## AZI2 (5-azacytidine-induced protein 2), Homo sapiens

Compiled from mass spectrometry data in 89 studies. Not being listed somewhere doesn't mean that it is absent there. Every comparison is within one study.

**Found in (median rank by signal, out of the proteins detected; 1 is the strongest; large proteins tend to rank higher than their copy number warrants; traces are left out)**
AML cells [rank 2700 of 6600 (1 study)]
skin fibroblasts [rank 2700 of 6800 (2 studies, 1200 to 4300)]
mesenchymal stem cells [rank 2900 of 6300 (1 study)]
colon cancer cells [rank 3100 of 6100 (1 study)]
bronchoalveolar lavage fluid [rank 3000 of 4600 (1 study)]
iPSC-derived macrophages [rank 4400 of 9100 (1 study)]
LM2 cells [rank 4100 of 7400 (1 study)]
Jurkat cells [rank 4200 of 7700 (3 studies, 4100 to 5500)]
blastocyst [rank 3700 of 5800 (1 study)]
Hs 578T cells [rank 3700 of 5500 (1 study)]
soleus muscle [rank 3800 of 5800 (1 study)]
retinal pigment epithelium [rank 4300 of 7100 (1 study)]
mesangial cells [rank 4200 of 6800 (1 study)]
BT-549 cells [rank 4400 of 7500 (1 study)]
A375 cells [rank 4700 of 7900 (2 studies, 4100 to 5400)]
SH-SY5Y cells [rank 4800 of 7500 (3 studies, 2200 to 5600)]
HFFF-TERT fibroblasts (Homo sapiens with human cytomegalovirus) [rank 4700 of 7300 (1 study)]
fibroblasts [rank 4700 of 7300 (1 study)]
fibroblasts (Homo sapiens with Murine respirovirus) [rank 4700 of 7300 (1 study)]
HEK293T cells [rank 5100 of 8300 (4 studies, 3300 to 5500)]
THP-1 cells [rank 4700 of 7100 (1 study)]
PANC-1 cells [rank 5100 of 7800 (1 study)]
MCF-7 cells [rank 5100 of 7400 (1 study)]
HCT116 cells [rank 5700 of 9000 (1 study)]
T-ALL cells [rank 5200 of 7500 (1 study)]
MDA-MB-231 cells [rank 5900 of 9400 (3 studies, 3800 to 6200)]
HFFF-TERT fibroblasts (Homo sapiens with Human betaherpesvirus 5) [rank 5400 of 7800 (1 study)]
OCI-Ly1 cells [rank 5500 of 7900 (1 study)]
lymphoma cell lines [rank 6000 of 9100 (1 study)]
HT-1080 cells [rank 5900 of 8900 (1 study)]
prefrontal cortex [rank 5900 of 8500 (1 study)]
T-REx-293 cells [rank 6100 of 8900 (1 study)]
D283 Med cells [rank 6400 of 9600 (1 study)]
1321N1 cells [rank 7100 of 11000 (1 study)]
SK-MEL-28 cells [rank 7400 of 11000 (1 study)]

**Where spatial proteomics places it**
cytosol, including cytoskeleton [HCC827 cells, U251 cells]
cytosol [HEK293 cells, SGBS preadipocytes]

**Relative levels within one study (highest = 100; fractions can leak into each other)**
BT-549 cells 100, LCC2 cells 70, SK-BR-3 cells 66, HCC1569 cells 64, down to HCC1187 cells 40
BT-549 cells 100, MDA-MB-453 cells 88, MDA-MB-231 cells 75, HCC1599 cells 66, down to HCC2157 cells 48
CCRF-HSB-2 cells 100, BE-13 cells 94, DND-41 cells 93, RPMI-8402 cells 88, down to TANOUE cells 33

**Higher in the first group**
influenza A virus infection (18 h) vs mock — human A549 cells — 1.6x (n=3)
IFN-beta deltaS13 10x vs mock — human A549 lung epithelial cells carrying an ISG15-promoter Renilla reporter (AIR cells) — 1.7x (n=3)
EBV infection (28 days) vs uninfected — primary B cells isolated from human peripheral blood and cultured — 1.8x (n=3)
ancestral SARS-CoV-2 (3 days) vs not infected — human Calu-3 lung adenocarcinoma cells — 1.3x (n=3)
alpha variant SARS-CoV-2 (3 days) vs not infected — human Calu-3 lung adenocarcinoma cells — 1.4x (n=3)
100 U interferon-beta vs vehicle at time point 7 — primary human CD4 T cells — 1.9x (n=4)
1000 U interferon-beta vs vehicle at time point 7 — primary human CD4 T cells — 1.7x (n=4)
Torin plus ATR inhibitor vs Torin alone — cultured human cells (FamB set) — 1.7x (n=4)
FBL knockdown vs scrambled control, 48 h — cultured human cells — 1.8x (n=3)
FBL knockdown vs scrambled control, 96 h — cultured human cells — 1.9x (n=3)
auxin-induced UPF1 depletion (15 h) vs DMSO — human HCT116 cells with auxin-inducible degron-tagged UPF1 — 1.5x (n=5)
auxin-induced UPF1 depletion (24 h) vs DMSO — human HCT116 cells with auxin-inducible degron-tagged UPF1 — 1.6x (n=4)
MG132 vs DMSO in cysteine-free medium — human HEK293T cells — 1.5x (n=4)
MG132 (from 2 h after infection) vs no MG132, in vaccinia virus infection at 12 h — human HFFF-TERT fibroblasts — 1.4x (n=3)
Ngn2-induced neurons (18 days) vs hiPSCs — human hiPSC-derived Ngn2-induced neurons vs human hiPSCs — 4.2x (n=2)
day 1 vs day 0 of neuronal differentiation — H9 human embryonic stem cells differentiating into induced neurons by NGN2 induction — 2.2x (n=2)
day 2 vs day 0 of neuronal differentiation — H9 human embryonic stem cells differentiating into induced neurons by NGN2 induction — 2.6x (n=2)
day 4 vs day 0 of neuronal differentiation — H9 human embryonic stem cells differentiating into induced neurons by NGN2 induction — 2.1x (n=2)
day 6 vs day 0 of neuronal differentiation — H9 human embryonic stem cells differentiating into induced neurons by NGN2 induction — 2.3x (n=2); this study has 3 more such comparisons
day 7 of neuronal induction vs undifferentiated iPSCs — human iPSC-derived cells carrying doxycycline-inducible NGN2, cultured feeder-free — 1.7x (n=3)
day 14 of neuronal induction vs undifferentiated iPSCs — human iPSC-derived cells carrying doxycycline-inducible NGN2, cultured feeder-free — 2.2x (n=3)
day 4 of differentiation vs day 0 iPSCs — human Ff-I01 iPSCs differentiated into hepatocyte-like cells in 2D culture — 1.8x (n=2)
erdafitinib-resistant vs parental — human JMSU1 bladder cancer cells — 1.8x (n=3)
tRNALeu(TAA) transfection vs no tRNA, both with 100 nM camptothecin — human TOV-112D ovarian cancer cells treated with transfection reagent — 1.8x (n=3)
Bardoxolone vs DMSO — human U2OS cells — 1.7x (n=4)

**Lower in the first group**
Sendai virus (8 h) vs uninfected — human fibroblast cells — 1.3x (n=2)
CB039 (24 h) vs DMSO — human HCT-116 colon cancer cells — 1.8x (n=4)
iPSC 201B7 vs parental dermal fibroblasts — human induced pluripotent stem cells 201B7 vs human dermal fibroblasts HDF1388 in culture — 2.2x (n=3)
co-culture with neural progenitor cells vs spheroids alone — human MCF-7 breast cancer cells FACS-sorted from 3D spheroids — 1.4x (n=4)
ALKAL2 with lorlatinib vs ALKAL2 alone, 24 h — human NB1 neuroblastoma cells — 1.4x (n=2)
RMC-7977 (168 h) vs DMSO — human PANC-1 pancreatic cancer cells — 1.6x (n=3)
5 uM brequinar (7 days) vs DMSO — human PaTu-8902 pancreatic cancer cells — 1.7x (n=3)
JNJ-64619178 plus indisulam (96 h) vs DMSO — human PSN1 pancreatic cancer cells — 1.6x (n=8)
10 µM TBBPA vs DMSO (8 days) — in vitro differentiated human SGBS adipocytes — 1.5x (n=4)
acidic pH 6.4 vs pH 7.4, both in hypoxia — human SW1222 colorectal cancer cells — 1.7x (n=3)
MVA infection (12 h) vs mock-infected (12 h) — PMA-differentiated human THP-1 macrophages — 2x (n=2)
MVA infection with cytosine arabinoside (12 h) vs mock-infected (12 h) — PMA-differentiated human THP-1 macrophages — 1.8x (n=2)
H2O2 (60 min) vs untreated — chromatin fraction of human U2OS cells — 2.2x (n=4)

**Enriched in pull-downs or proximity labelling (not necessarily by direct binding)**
RHBDL4 Dap trap vs catalytically dead Ala RHBDL4 — RHBDL4 substrate-trap pull-downs from human cells — quantified only in Dap trap (n=3)
GFP-FIP200 pull-down vs GFP alone, complete medium — GFP-Trap pull-downs from doxycycline-induced human Flp-In T-REx 293 cells — 3.6x (n=3)
GFP-FIP200 pull-down vs GFP alone, EBSS starvation for 2 h — GFP-Trap pull-downs from doxycycline-induced human Flp-In T-REx 293 cells — 2.4x (n=3)
EGFP-MAST1 truncation mast116 pull-down vs EGFP alone — GFP-Trap pull-downs from human HEK293 cells overexpressing EGFP-tagged constructs — 12x (n=3)
EGFP-MAST1 truncation mast168 pull-down vs EGFP alone — GFP-Trap pull-downs from human HEK293 cells overexpressing EGFP-tagged constructs — 11x (n=3)
HA-GABARAP-L2 WT pull-down vs HA-only control — anti-HA pull-downs from human HEK293T cells — quantified only in GABARAP-L2 WT (n=3)
HA-GABARAP-L2 S87/88A pull-down vs HA-only control — anti-HA pull-downs from human HEK293T cells — quantified only in S87/88A (n=3)
HA-GABARAP-L2 S87/88D pull-down vs HA-only control — anti-HA pull-downs from human HEK293T cells — quantified only in S87/88D (n=3)
FLAG-GABARAPL1 pull-down vs control — anti-FLAG pull-downs from human HEK293T cells — quantified only in GABARAPL1 WT (n=2)
TurboID::SQSTM1 pull-down vs TurboID alone — streptavidin pull-downs of biotinylated proteins from human HEK-293T cells transduced with lentiviral constructs — 3.8x (n=4)
APEX-p62 pull-down vs APEX alone — APEX proximity-labelling pull-downs from human HEK293T cells — 2x (n=5)
anti-TBK1 (Abcam) pull-down vs IgG control — antibody pull-downs from human iPSC-derived induced neurons (iNeurons) at day 17 — quantified only in TBK1 Abcam (n=2)
MYB ChIP vs IgG ChIP, both dTAG-treated — ChIP pull-downs of crosslinked chromatin from human Jurkat cells — quantified only in dTAG MYB (n=4)
biotinylated TNF pulldown vs unlabeled TNF control — TNF receptor complexes pulled down with TNF from human melanoma cells — 9.9x (n=3)
BRCA1 lacking exon 11 pull-down vs empty vector pull-down — anti-TY-1 pull-downs from human RPE1 hTERT TP53-/- BRCA1-/- cells with dox-inducible BRCA1 constructs — quantified only in BRCA1 delta11 (n=3)
APEX2-LC3B pull-down vs APEX2 alone — streptavidin pull-downs from VPS37A knockout human U-2 OS cells expressing FLAG-APEX2, starved for 90 min — quantified only in APEX2-LC3B (n=3)
MX2-TurboID fusion vs TurboID released from MX2 (T2A control), both infected with HSV-1 — streptavidin pull-downs of biotinylated proteins from human U87-MG cells expressing doxycycline-induced MX2 constructs with TurboID — 2.3x (n=4)

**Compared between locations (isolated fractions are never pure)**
nucleus vs cytosol, resting cells — Homo sapiens CD4+ T cells — 2.7x lower (n=3)
membrane/organelle fraction vs cytosol, resting cells — Homo sapiens CD4+ T cells — 1.8x lower (n=3)

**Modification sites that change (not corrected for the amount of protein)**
S300 phosphorylation (Q9H6S1): 10% serum (10 min) vs untreated — human cardiac myocytes (HCM) in culture — 24x higher (n=4)
S318 phosphorylation (Q9H6S1): 10% serum (10 min) vs untreated — human DLD-1 cells — 9.5x higher (n=4)